**Protein-arginine deiminase (PADI6), Bos taurus**

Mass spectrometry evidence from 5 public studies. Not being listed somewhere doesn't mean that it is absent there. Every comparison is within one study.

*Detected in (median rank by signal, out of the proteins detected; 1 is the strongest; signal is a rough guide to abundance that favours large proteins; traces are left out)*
oocytes; #3 of 700 (2 studies, 2 to 4)
embryo; #26 of 1700 (1 study)
8-12 cell embryo; #27 of 1600 (1 study)
blastocyst; #36 of 2200 (2 studies, 16 to 56)
4-6 cell embryo; #35 of 1600 (1 study)